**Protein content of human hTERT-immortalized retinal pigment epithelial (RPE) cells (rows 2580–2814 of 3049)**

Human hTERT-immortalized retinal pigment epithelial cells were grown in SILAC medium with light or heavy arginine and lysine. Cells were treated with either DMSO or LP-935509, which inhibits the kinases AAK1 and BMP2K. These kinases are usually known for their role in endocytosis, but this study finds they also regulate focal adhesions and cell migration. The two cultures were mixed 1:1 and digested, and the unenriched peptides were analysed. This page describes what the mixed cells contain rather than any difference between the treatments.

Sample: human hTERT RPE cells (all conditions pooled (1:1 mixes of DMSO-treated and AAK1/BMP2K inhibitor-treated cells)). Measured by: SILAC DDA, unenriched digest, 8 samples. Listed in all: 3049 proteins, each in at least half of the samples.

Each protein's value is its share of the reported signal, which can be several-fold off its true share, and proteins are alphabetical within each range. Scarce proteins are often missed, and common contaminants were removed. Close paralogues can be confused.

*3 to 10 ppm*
AATF (Protein AATF) [Q9NY61]; AFDN (Afadin) [P55196]; AFG2A (ATPase family gene 2 protein homolog A) [Q8NB90]; AK5 (Adenylate kinase isoenzyme 5) [Q9Y6K8]; AK6 (Adenylate kinase isoenzyme 6) [Q9Y3D8]; AKT2 (RAC-beta serine/threonine-protein kinase) [P31751]; ALDH3A2 (Aldehyde dehydrogenase family 3 member A2) [P51648]; ALG2 (Alpha-1,3/1,6-mannosyltransferase ALG2) [Q9H553]; ANKRD11 (Ankyrin repeat domain-containing protein 11) [Q6UB99]; AP1S1 (AP-1 complex subunit sigma-1A) [P61966].
AP3S1 (AP-3 complex subunit sigma-1) [Q92572]; APPL2 (DCC-interacting protein 13-beta) [Q8NEU8]; ARGLU1 (Arginine and glutamate-rich protein 1) [Q9NWB6]; ARHGAP35 (Rho GTPase-activating protein 35) [Q9NRY4]; ARL8A (ADP-ribosylation factor-like protein 8A) [Q96BM9]; ARMC6 (Armadillo repeat-containing protein 6) [Q6NXE6]; ASCC3 (Activating signal cointegrator 1 complex subunit 3) [Q8N3C0]; ASPSCR1 (Tether containing UBX domain for GLUT4) [Q9BZE9]; ATG2A (Autophagy-related protein 2 homolog A) [Q2TAZ0]; ATP6V0A1 (V-type proton ATPase 116 kDa subunit a 1) [Q93050].
ATXN2 (Ataxin-2) [Q99700]; AURKB (Aurora kinase B) [Q96GD4]; BABAM2 (BRISC and BRCA1-A complex member 2) [Q9NXR7]; BICD2 (Protein bicaudal D homolog 2) [Q8TD16]; BNC2 (Zinc finger protein basonuclin-2) [Q6ZN30]; BPNT2 (Golgi-resident adenosine 3',5'-bisphosphate 3'-phosphatase) [Q9NX62]; BTAF1 (TATA-binding protein-associated factor 172) [O14981]; C11orf54 (Ester hydrolase C11orf54) [Q9H0W9]; CACNA2D1 (Voltage-dependent calcium channel subunit alpha-2/delta-1) [P54289]; CASP6 (Caspase-6) [P55212].
CCDC22 (Coiled-coil domain-containing protein 22) [O60826]; CCNB2 (G2/mitotic-specific cyclin-B2) [O95067]; CDC42BPB (Serine/threonine-protein kinase MRCK beta) [Q9Y5S2]; CDC73 (Parafibromin) [Q6P1J9]; CDK7 (Cyclin-dependent kinase 7) [P50613]; CEP97 (Centrosomal protein of 97 kDa) [Q8IW35]; CERT1 (Ceramide transfer protein) [Q9Y5P4]; CETN2 (Centrin-2) [P41208]; CHAMP1 (Chromosome alignment-maintaining phosphoprotein 1) [Q96JM3]; CLGN (Calmegin) [O14967].
CMYA5 (Cardiomyopathy-associated protein 5) [Q8N3K9]; CNOT9 (CCR4-NOT transcription complex subunit 9) [Q92600]; COA4 (Cytochrome c oxidase assembly factor 4 homolog, mitochondrial) [Q9NYJ1]; COMMD1 (COMM domain-containing protein 1) [Q8N668]; COMMD2 (COMM domain-containing protein 2) [Q86X83]; CSTF2T (Cleavage stimulation factor subunit 2 tau variant) [Q9H0L4]; CYB5A (Cytochrome b5) [P00167]; CYB5R1 (NADH-cytochrome b5 reductase 1) [Q9UHQ9]; DARS2 (Aspartate--tRNA ligase, mitochondrial) [Q6PI48]; DCAF13 (DDB1- and CUL4-associated factor 13) [Q9NV06].
DCTN5 (Dynactin subunit 5) [Q9BTE1]; DCUN1D5 (DCN1-like protein 5) [Q9BTE7]; DDRGK1 (DDRGK domain-containing protein 1) [Q96HY6]; DDX56 (Probable ATP-dependent RNA helicase DDX56) [Q9NY93]; DESI1 (Desumoylating isopeptidase 1) [Q6ICB0]; DNAAF5 (Dynein axonemal assembly factor 5) [Q86Y56]; DPCD (Protein DPCD) [Q9BVM2]; DTD1 (D-aminoacyl-tRNA deacylase 1) [Q8TEA8]; E2F1 (Transcription factor E2F1) [Q01094]; ECD (Protein ecdysoneless homolog) [O95905].
EDC3 (Enhancer of mRNA-decapping protein 3) [Q96F86]; EIF2B5 (Translation initiation factor eIF2B subunit epsilon) [Q13144]; ENDOD1 (Endonuclease domain-containing 1 protein) [O94919]; EPB41L3 (Band 4.1-like protein 3) [Q9Y2J2]; ERBIN (Erbin) [Q96RT1]; ERC1 (ELKS/Rab6-interacting/CAST family member 1) [Q8IUD2]; ERCC6L (DNA excision repair protein ERCC-6-like) [Q2NKX8]; ESYT2 (Extended synaptotagmin-2) [A0FGR8]; EXOC7 (Exocyst complex component 7) [Q9UPT5]; EXOSC10 (Exosome complex component 10) [Q01780].
FAM114A2 (Protein FAM114A2) [Q9NRY5]; FBLN1 (Fibulin-1) [P23142]; FKBP15 (FK506-binding protein 15) [Q5T1M5]; FNTB (Protein farnesyltransferase subunit beta) [P49356]; GADD45GIP1 (Large ribosomal subunit protein mL64) [Q8TAE8]; GNE (Bifunctional UDP-N-acetylglucosamine 2-epimerase/N-acetylmannosamine kinase) [Q9Y223]; GNPDA2 (Glucosamine-6-phosphate deaminase 2) [Q8TDQ7]; GOLGA4 (Golgin subfamily A member 4) [Q13439]; GON7 (EKC/KEOPS complex subunit GON7) [Q9BXV9]; GPC1 (Glypican-1) [P35052].
GTF3C4 (General transcription factor 3C polypeptide 4) [Q9UKN8]; HDDC2 (5'-deoxynucleotidase HDDC2) [Q7Z4H3]; HEATR3 (HEAT repeat-containing protein 3) [Q7Z4Q2]; HIBCH (3-hydroxyisobutyryl-CoA hydrolase, mitochondrial) [Q6NVY1]; IFI16 (Gamma-interferon-inducible protein 16) [Q16666]; IKBKB (Inhibitor of nuclear factor kappa-B kinase subunit beta) [O14920]; ISY1 (Pre-mRNA-splicing factor ISY1 homolog) [Q9ULR0]; KCTD5 (BTB/POZ domain-containing protein KCTD5) [Q9NXV2]; KDM1A (Lysine-specific histone demethylase 1A) [O60341]; KIF1C (Kinesin-like protein KIF1C) [O43896].
KIF3A (Kinesin-like protein KIF3A) [Q9Y496]; KIF4A (Chromosome-associated kinesin KIF4A) [O95239]; KNSTRN (Small kinetochore-associated protein) [Q9Y448]; KNTC1 (Kinetochore-associated protein 1) [P50748]; LANCL2 (LanC-like protein 2) [Q9NS86]; LMOD1 (Leiomodin-1) [P29536]; LPCAT1 (Lysophosphatidylcholine acyltransferase 1) [Q8NF37]; LTN1 (E3 ubiquitin-protein ligase listerin) [O94822]; MAPK3 (Mitogen-activated protein kinase 3) [P27361]; MAPRE2 (Microtubule-associated protein RP/EB family member 2) [Q15555].
MBD3 (Methyl-CpG-binding domain protein 3) [O95983]; MCRS1 (Microspherule protein 1) [Q96EZ8]; MCU (Calcium uniporter protein, mitochondrial) [Q8NE86]; MELK (Maternal embryonic leucine zipper kinase) [Q14680]; MIX23 (Protein MIX23) [Q4VC31]; MME (Neprilysin) [P08473]; MMP2 (72 kDa type IV collagenase) [P08253]; MON2 (Protein MON2 homolog) [Q7Z3U7]; MORF4L2 (Mortality factor 4-like protein 2) [Q15014]; MPG (DNA-3-methyladenine glycosylase) [P29372].
MPI (Mannose-6-phosphate isomerase) [P34949]; MRC2 (C-type mannose receptor 2) [Q9UBG0]; MRI1 (Methylthioribose-1-phosphate isomerase) [Q9BV20]; MRPL20 (Large ribosomal subunit protein bL20m) [Q9BYC9]; MRPL48 (Large ribosomal subunit protein mL48) [Q96GC5]; MRPS18B (Small ribosomal subunit protein mS40) [Q9Y676]; MRPS6 (Small ribosomal subunit protein bS6m) [P82932]; MSRA (Mitochondrial peptide methionine sulfoxide reductase) [Q9UJ68]; MSRB3 (Methionine-R-sulfoxide reductase B3) [Q8IXL7]; MTCH1 (Mitochondrial carrier homolog 1) [Q9NZJ7].
MTOR (Serine/threonine-protein kinase mTOR) [P42345]; NAA25 (N-alpha-acetyltransferase 25, NatB auxiliary subunit) [Q14CX7]; NCS1 (Neuronal calcium sensor 1) [P62166]; NDUFA12 (NADH dehydrogenase [ubiquinone] 1 alpha subcomplex subunit 12) [Q9UI09]; NELFCD (Negative elongation factor C/D) [Q8IXH7]; NIT1 (Deaminated glutathione amidase) [Q86X76]; NOL7 (U3 small nucleolar RNA-associated protein NOL7) [Q9UMY1]; NOP10 (H/ACA ribonucleoprotein complex subunit 3) [Q9NPE3]; NPC1 (NPC intracellular cholesterol transporter 1) [O15118]; NQO2 (Ribosyldihydronicotinamide dehydrogenase [quinone]) [P16083].
NUP188 (Nucleoporin NUP188) [Q5SRE5]; NUP58 (Nucleoporin p58/p45) [Q9BVL2]; NUP88 (Nuclear pore complex protein Nup88) [Q99567]; NXF1 (Nuclear RNA export factor 1) [Q9UBU9]; ORC4 (Origin recognition complex subunit 4) [O43929]; P3H4 (Endoplasmic reticulum protein SC65) [Q92791]; P4HA2 (Prolyl 4-hydroxylase subunit alpha-2) [O15460]; PACS1 (Phosphofurin acidic cluster sorting protein 1) [Q6VY07]; PAPOLA (Poly(A) polymerase alpha) [P51003]; PCNX3 (Pecanex-like protein 3) [Q9H6A9].
PCYT2 (Ethanolamine-phosphate cytidylyltransferase) [Q99447]; PI4K2A (Phosphatidylinositol 4-kinase type 2-alpha) [Q9BTU6]; PLBD2 (Putative phospholipase B-like 2) [Q8NHP8]; PLD3 (5'-3' exonuclease PLD3) [Q8IV08]; PNPLA8 (Calcium-independent phospholipase A2-gamma) [Q9NP80]; POLR2D (DNA-directed RNA polymerase II subunit RPB4) [O15514]; PPP2CB (Serine/threonine-protein phosphatase 2A catalytic subunit beta isoform) [P62714]; PPP6R1 (Serine/threonine-protein phosphatase 6 regulatory subunit 1) [Q9UPN7]; PRIM2 (DNA primase large subunit) [P49643]; PRKCI (Protein kinase C iota type) [P41743].
PRMT3 (Protein arginine N-methyltransferase 3) [O60678]; PRPF3 (U4/U6 small nuclear ribonucleoprotein Prp3) [O43395]; PSME3IP1 (PSME3-interacting protein) [Q9GZU8]; PTPN12 (Tyrosine-protein phosphatase non-receptor type 12) [Q05209]; PXDN (Peroxidasin homolog) [Q92626]; PYM1 (Partner of Y14 and mago) [Q9BRP8]; RAB5B (Ras-related protein Rab-5B) [P61020]; RAI1 (Retinoic acid-induced protein 1) [Q7Z5J4]; RDH11 (Retinol dehydrogenase 11) [Q8TC12]; RELCH (RAB11-binding protein RELCH) [Q9P260].
REPS1 (RalBP1-associated Eps domain-containing protein 1) [Q96D71]; RETSAT (All-trans-retinol 13,14-reductase) [Q6NUM9]; RICTOR (Rapamycin-insensitive companion of mTOR) [Q6R327]; RIPK1 (Receptor-interacting serine/threonine-protein kinase 1) [Q13546]; RNF114 (E3 ubiquitin-protein ligase RNF114) [Q9Y508]; RNF20 (E3 ubiquitin-protein ligase BRE1A) [Q5VTR2]; ROCK2 (Rho-associated protein kinase 2) [O75116]; RPS6KA3 (Ribosomal protein S6 kinase alpha-3) [P51812]; RUFY1 (RUN and FYVE domain-containing protein 1) [Q96T51]; SACS (Sacsin) [Q9NZJ4].
SAP30BP (SAP30-binding protein) [Q9UHR5]; SCRIB (Protein scribble homolog) [Q14160]; SCYL1 (N-terminal kinase-like protein) [Q96KG9]; SDF2 (Stromal cell-derived factor 2) [Q99470]; SETD7 (Histone-lysine N-methyltransferase SETD7) [Q8WTS6]; SH3BP4 (SH3 domain-binding protein 4) [Q9P0V3]; SHCBP1 (SHC SH2 domain-binding protein 1) [Q8NEM2]; SKIC2 (Superkiller complex protein 2) [Q15477]; SLC29A1 (Equilibrative nucleoside transporter 1) [Q99808]; SLFN5 (Schlafen family member 5) [Q08AF3].
SMARCAD1 (SWI/SNF-related matrix-associated actin-dependent regulator of chromatin subfamily A containing DEAD/H box 1) [Q9H4L7]; SMARCB1 (SWI/SNF-related matrix-associated actin-dependent regulator of chromatin subfamily B member 1) [Q12824]; SMG6 (Telomerase-binding protein EST1A) [Q86US8]; SP110 (Sp110 nuclear body protein) [Q9HB58]; SRC (Proto-oncogene tyrosine-protein kinase Src) [P12931]; SSNA1 (Microtubule nucleation factor SSNA1) [O43805]; STAM2 (Signal transducing adapter molecule 2) [O75886]; STX12 (Syntaxin-12) [Q86Y82]; STX7 (Syntaxin-7) [O15400]; STXBP3 (Syntaxin-binding protein 3) [O00186].
SUPT6H (Transcription elongation factor SPT6) [Q7KZ85]; TACC1 (Transforming acidic coiled-coil-containing protein 1) [O75410]; TBC1D4 (TBC1 domain family member 4) [O60343]; TBC1D5 (TBC1 domain family member 5) [Q92609]; TBL2 (Transducin beta-like protein 2) [Q9Y4P3]; TCEAL3 (Transcription elongation factor A protein-like 3) [Q969E4]; TFAM (Transcription factor A, mitochondrial) [Q00059]; TMEM14C (Transmembrane protein 14C) [Q9P0S9]; TOE1 (Target of EGR1 protein 1) [Q96GM8]; TOM1L2 (TOM1-like protein 2) [Q6ZVM7].
TOR1B (Torsin-1B) [O14657]; TPX2 (Targeting protein for Xklp2) [Q9ULW0]; TRIM32 (E3 ubiquitin-protein ligase TRIM32) [Q13049]; TRIP10 (Cdc42-interacting protein 4) [Q15642]; TRMT10C (tRNA methyltransferase 10 homolog C) [Q7L0Y3]; TUBGCP3 (Gamma-tubulin complex component 3) [Q96CW5]; UBE2G1 (Ubiquitin-conjugating enzyme E2 G1) [P62253]; UBL7 (Ubiquitin-like protein 7) [Q96S82]; UBXN4 (UBX domain-containing protein 4) [Q92575]; UBXN7 (UBX domain-containing protein 7) [O94888].
USP13 (Ubiquitin carboxyl-terminal hydrolase 13) [Q92995]; UVRAG (UV radiation resistance-associated gene protein) [Q9P2Y5]; VAV2 (Guanine nucleotide exchange factor VAV2) [P52735]; WASHC5 (WASH complex subunit 5) [Q12768]; WASL (Actin nucleation-promoting factor WASL) [O00401]; WDR26 (WD repeat-containing protein 26) [Q9H7D7]; WDR44 (WD repeat-containing protein 44) [Q5JSH3]; WDR6 (tRNA (34-2'-O)-methyltransferase regulator WDR6) [Q9NNW5]; ZC3H14 (Zinc finger CCCH domain-containing protein 14) [Q6PJT7]; ZNF804A (Zinc finger protein 804A) [Q7Z570].
ZNG1B (Zinc-regulated GTPase metalloprotein activator 1B) [Q8IUF1].

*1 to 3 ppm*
ATP2B1 (Plasma membrane calcium-transporting ATPase 1) [P20020]; DAPK3 (Death-associated protein kinase 3) [O43293]; FKBP5 (Peptidyl-prolyl cis-trans isomerase FKBP5) [Q13451]; GABPA (GA-binding protein alpha chain) [Q06546]; NDRG3 (Protein NDRG3) [Q9UGV2]; PPAN (Suppressor of SWI4 1 homolog) [Q9NQ55]; PRKAA1 (5'-AMP-activated protein kinase catalytic subunit alpha-1) [Q13131]; RAB5A (Ras-related protein Rab-5A) [P20339]; RAP2C (Ras-related protein Rap-2c) [Q9Y3L5]; RBBP5 (Retinoblastoma-binding protein 5) [Q15291]; SLC35B2 (Adenosine 3'-phospho 5'-phosphosulfate transporter 1) [Q8TB61]; TSR2 (Pre-rRNA-processing protein TSR2 homolog) [Q969E8]; TTI1 (TELO2-interacting protein 1 homolog) [O43156]; VPS33A (Vacuolar protein sorting-associated protein 33A) [Q96AX1].